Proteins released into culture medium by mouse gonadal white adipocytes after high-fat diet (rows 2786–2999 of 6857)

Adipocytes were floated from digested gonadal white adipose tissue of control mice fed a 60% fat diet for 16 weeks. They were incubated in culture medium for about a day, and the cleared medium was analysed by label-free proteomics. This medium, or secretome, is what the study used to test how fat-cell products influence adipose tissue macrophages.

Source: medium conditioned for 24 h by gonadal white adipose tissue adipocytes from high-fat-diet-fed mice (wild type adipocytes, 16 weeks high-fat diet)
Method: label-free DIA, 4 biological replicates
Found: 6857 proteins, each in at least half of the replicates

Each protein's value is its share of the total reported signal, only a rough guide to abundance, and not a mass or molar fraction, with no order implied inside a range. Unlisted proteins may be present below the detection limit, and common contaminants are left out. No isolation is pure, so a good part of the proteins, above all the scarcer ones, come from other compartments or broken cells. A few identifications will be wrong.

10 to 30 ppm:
Abca1 Phospholipid-transporting ATPase ABCA1
Acacb Acetyl-CoA carboxylase 2
Acad8 Isobutyryl-CoA dehydrogenase, mitochondrial
Acss2 Acetyl-coenzyme A synthetase, cytoplasmic
Actr10 Actin-related protein 10
Acy3 N-acyl-aromatic-L-amino acid amidohydrolase (carboxylate-forming)
Aldh1a3 Retinaldehyde dehydrogenase 3
Ankle2 Ankyrin repeat and LEM domain-containing protein 2
Araf Serine/threonine-protein kinase A-Raf
Arfip1 Arfaptin-1
Arg1 Arginase-1
Arglu1 Arginine and glutamate-rich protein 1
Arih1 E3 ubiquitin-protein ligase ARIH1
Arl3 ADP-ribosylation factor-like protein 3
Arxes1 Adipocyte-related X-chromosome expressed sequence 1
Atp1b1 Sodium/potassium-transporting ATPase subunit beta-1
Atp2b3 Calcium-transporting ATPase
Atxn2l Ataxin-2-like protein
Azgp1 Zinc-alpha-2-glycoprotein
B3galt6 Beta-1,3-galactosyltransferase 6
Bag5 BAG family molecular chaperone regulator 5
Bckdha 2-oxoisovalerate dehydrogenase subunit alpha, mitochondrial
Bloc1s3 Biogenesis of lysosome-related organelles complex 1 subunit 3
Bzw2 eIF5-mimic protein 1
C1ra Complement C1r-A subcomponent
Caskin2 Caskin-2
Ccdc47 PAT complex subunit CCDC47
Ccs Copper chaperone for superoxide dismutase
Cdh20 Cadherin-20
Cdk6 Cyclin-dependent kinase 6
Cep170 Centrosomal protein of 170 kDa
Cgnl1 Cingulin-like protein 1
Ciapin1 Anamorsin
Cirbp Cold-inducible RNA-binding protein
Clpp ATP-dependent Clp protease proteolytic subunit, mitochondrial
Cma1 Chymase
Cnnm2 Metal transporter CNNM2
Coa6 Cytochrome c oxidase assembly factor 6 homolog
Coa7 Cytochrome c oxidase assembly factor 7
Cog4 Conserved oligomeric Golgi complex subunit 4
Commd10 COMM domain-containing protein 10
Commd7 COMM domain-containing protein 7
Csf1 Macrophage colony-stimulating factor 1
Cts6 Cathepsin-6
Cul2 Cullin-2
Cyp2e1 Cytochrome P450 2E1
Dcaf8l DDB1 and CUL4 associated factor 8 like
Ddhd2 Triacylglycerol hydrolase DDHD2
Ddx17 Probable ATP-dependent RNA helicase DDX17
Ddx55 ATP-dependent RNA helicase DDX55
Decr2 Peroxisomal 2,4-dienoyl-CoA reductase [(3E)-enoyl-CoA-producing]
Derl2 Derlin-2
Dgkz Diacylglycerol kinase zeta
Dhcr7 7-dehydrocholesterol reductase
Dkc1 H/ACA ribonucleoprotein complex subunit DKC1
Dmap1 DNA methyltransferase 1-associated protein 1
Dnah14 Dynein, axonemal, heavy chain 14
Dnmt1 DNA (cytosine-5)-methyltransferase 1
Duox2 NAD(P)H oxidase (H2O2-forming)
Dym Dymeclin
Ear2 Eosinophil cationic protein 2
Egfr Epidermal growth factor receptor
Eif4e3 Eukaryotic translation initiation factor 4E type 3
Elp5 Elongator complex protein 5
Emc6 ER membrane protein complex subunit 6
Emilin1 EMILIN-1
Eras GTPase ERas
Exog Nuclease EXOG, mitochondrial
Exosc10 Exosome complex component 10
Fadd FAS-associated death domain protein
Faf2 FAS-associated factor 2
Fam107b Protein FAM107B
Fam98b Protein FAM98B
Fbln1 Fibulin-1
Fbxo6 F-box only protein 6
Folh1 Glutamate carboxypeptidase 2
Gale UDP-glucose 4-epimerase
Gapvd1 GTPase-activating protein and VPS9 domain-containing protein 1
Gimap4 GTPase IMAP family member 4
Gipc1 PDZ domain-containing protein GIPC1
Glb1l2 Beta-galactosidase-1-like protein 2
Gm2663 Predicted gene 2663
Gmps GMP synthase [glutamine-hydrolyzing]
Gnpat Dihydroxyacetone phosphate acyltransferase
Gpc4 Glypican-4
Gys1 Glycogen [starch] synthase, muscle
H2-Q10 H-2 class I histocompatibility antigen, Q10 alpha chain
Hdac1 Histone deacetylase 1
Heatr5a HEAT repeat-containing protein 5A
Hectd1 E3 ubiquitin-protein ligase HECTD1
Hnmt Histamine N-methyltransferase
Hspa12b Heat shock 70 kDa protein 12B
Htatsf1 17S U2 SnRNP complex component HTATSF1
Hykk Hydroxylysine kinase
Ifih1 Interferon-induced helicase C domain-containing protein 1
Itga5 Integrin alpha-5
Itgav Integrin alpha-V
Kat2b Histone acetyltransferase KAT2B
Lclat1 Lysocardiolipin acyltransferase 1
Letmd1 LETM1 domain-containing protein 1
Lims2 LIM and senescent cell antigen-like-containing domain protein 2
Lrrfip2 Leucine-rich repeat flightless-interacting protein 2
Lsm6 U6 snRNA-associated Sm-like protein LSm6
Magt1 Dolichyl-diphosphooligosaccharide--protein glycosyltransferase subunit MAGT1
Mcts1 Malignant T-cell-amplified sequence 1
Minpp1 Multiple inositol polyphosphate phosphatase 1
Mmgt1 ER membrane protein complex subunit 5
Mpc1 Mitochondrial pyruvate carrier 1
Mpeg1 Macrophage-expressed gene 1 protein
Mpi Mannose-6-phosphate isomerase
Mtch1 Mitochondrial carrier homolog 1
Mtpap Poly(A) RNA polymerase, mitochondrial
Myo1d Unconventional myosin-Id
Naa50 N-alpha-acetyltransferase 50
Naalad2 N-acetylated-alpha-linked acidic dipeptidase 2
Napepld N-acyl-phosphatidylethanolamine-hydrolyzing phospholipase D
Napsa Napsin-A
Ndc1 Nucleoporin NDC1
Ndufa5 NADH dehydrogenase [ubiquinone] 1 alpha subcomplex subunit 5
Ndufb9 NADH dehydrogenase [ubiquinone] 1 beta subcomplex subunit 9
Ndufv3 NADH:ubiquinone oxidoreductase core subunit V3
Ngly1 Peptide-N(4)-(N-acetyl-beta-glucosaminyl)asparagine amidase
Nol6 Nucleolar protein 6
Nol9 Polynucleotide 5'-hydroxyl-kinase NOL9
Nras GTPase NRas
Ntrk2 BDNF/NT-3 growth factors receptor
Nudt5 ADP-sugar pyrophosphatase
Nup54 Nuclear pore complex protein Nup54
Pacc1 Proton-activated chloride channel
Papss2 Bifunctional 3'-phosphoadenosine 5'-phosphosulfate synthase 2
Pgs1 CDP-diacylglycerol--glycerol-3-phosphate 3-phosphatidyltransferase, mitochondrial
Plcg2 1-phosphatidylinositol 4,5-bisphosphate phosphodiesterase gamma-2
Plec Plectin
Plrg1 Pleiotropic regulator 1
Plvap Plasmalemma vesicle-associated protein
Polr2h DNA-directed RNA polymerases I, II, and III subunit RPABC3
Pon1 Serum paraoxonase/arylesterase 1
Ppa2 Inorganic pyrophosphatase 2, mitochondrial
Ppm1f Protein phosphatase 1F
Ppme1 Protein phosphatase methylesterase 1
Ppp1r18 Phostensin
Ppp1r21 Protein phosphatase 1 regulatory subunit 21
Prpf38b Pre-mRNA-splicing factor 38B
Pspc1 Paraspeckle component 1
Ptpn23 Tyrosine-protein phosphatase non-receptor type 23
Pym1 Partner of Y14 and mago
Rab31 Ras-related protein Rab-31
Rab3gap2 Rab3 GTPase-activating protein non-catalytic subunit
Rabep1 Rab GTPase-binding effector protein 1
Rad21 Double-strand-break repair protein rad21 homolog
Rap2c Ras-related protein Rap-2c
Rbm25 RNA-binding protein 25
Rcn1 Reticulocalbin-1
Rcsd1 CapZ-interacting protein
Rdh13 Retinol dehydrogenase 13
Reps1 RalBP1-associated Eps domain-containing protein 1
Retreg2 Reticulophagy regulator 2
Rnf213 E3 ubiquitin-protein ligase RNF213
Rps27l Small ribosomal subunit protein eS27-like
Rtcb RNA-splicing ligase RtcB homolog
Sart3 Spliceosome associated factor 3, U4/U6 recycling protein
Scamp2 Secretory carrier-associated membrane protein 2
Sccpdh Saccharopine dehydrogenase-like oxidoreductase
Scyl1 N-terminal kinase-like protein
Sec24a Protein transport protein Sec24A
Sephs2 Selenide, water dikinase 2
Septin5 Septin-5
Serpina3n Serine protease inhibitor A3N
Serpina6 Corticosteroid-binding globulin
Sf3a2 Splicing factor 3A subunit 2
Sgsh Heparan N-sulfatase
Sh3bp1 SH3 domain-binding protein 1
Sh3glb1 Endophilin-B1
Sh3pxd2b SH3 and PX domain-containing protein 2B
Slc12a9 Solute carrier family 12 member 9
Slc25a12 Electrogenic aspartate/glutamate antiporter SLC25A12, mitochondrial
Slc4a10 Sodium-driven chloride bicarbonate exchanger
Sms Spermine synthase
Snx6 Sorting nexin-6
Son Protein SON
Specc1 Cytospin-B
Srsf5 Serine/arginine-rich splicing factor 5
Stap1 Signal-transducing adaptor protein 1
Stk3 Serine/threonine-protein kinase 3
Stmn2 Stathmin-2
Strn3 Striatin-3
Tbc1d17 TBC1 domain family member 17
Tcaf2 TRPM8 channel-associated factor 2
Tcirg1 V-type proton ATPase subunit a
Tecpr1 Tectonin beta-propeller repeat-containing protein 1
Tep1 Telomerase protein component 1
Thoc1 THO complex subunit 1
Ticrr Treslin
Tmem14c Transmembrane protein 14C
Tmem65 Transmembrane protein 65
Trappc5 Trafficking protein particle complex subunit 5
Trim47 E3 ubiquitin-protein ligase TRIM47
Trio Triple functional domain protein
Trip10 Cdc42-interacting protein 4
Ttn Titin
Uap1 UDP-N-acetylhexosamine pyrophosphorylase
Ube2g1 Ubiquitin-conjugating enzyme E2 G1
Ube3a Ubiquitin-protein ligase E3A
Vamp7 Vesicle-associated membrane protein 7
Vhl von Hippel-Lindau disease tumor suppressor
Vps11 Vacuolar protein sorting-associated protein 11 homolog
Vwf von Willebrand factor
Washc3 WASH complex subunit 3
Wdr5 WD repeat-containing protein 5
Wdr91 WD repeat-containing protein 91
Xpnpep3 Xaa-Pro aminopeptidase 3
Xpot Exportin-T
Yif1b Protein YIF1B
Znf207 BUB3-interacting and GLEBS motif-containing protein ZNF207